**Bos taurus HEXB (Beta-hexosaminidase)**

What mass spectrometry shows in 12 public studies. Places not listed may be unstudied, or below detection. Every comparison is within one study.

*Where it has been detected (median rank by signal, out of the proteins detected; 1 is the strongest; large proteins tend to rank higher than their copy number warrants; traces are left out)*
• kidney; no. 1000 of 5200 (1 study)
• corpus luteum; no. 660 of 1700 (1 study)
• sperm; no. 680 of 1700 (1 study)
• testis; no. 1100 of 4400 (1 study)
• anterior pituitary; no. 1100 of 3800 (1 study)
• cumulus cells; no. 930 of 2100 (1 study)
• submandibular gland; no. 1200 of 3100 (1 study)
• endometrial epithelial cells; no. 950 of 1700 (1 study)
• granulosa cells; no. 1500 of 4100 (1 study)
• rumen epithelium; no. 1600 of 3000 (1 study)
• myoblasts; no. 2400 of 4800 (1 study)
• arcuate nucleus; no. 2800 of 4300 (1 study)

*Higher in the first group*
• estrous cycle day 8-12 vs day 5-7 — corpus luteum of German Fleckvieh dairy cows — 2.8-fold (n=8)
• conventional differentiation medium vs undifferentiated myoblasts in myoblast medium — primary bovine myoblast lines derived from skeletal muscle and expanded in culture — 1.5-fold (n=2)

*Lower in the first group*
• pregnancy month >7 vs month 1-2 — corpus luteum of German Fleckvieh dairy cows — 1.7-fold (n=8)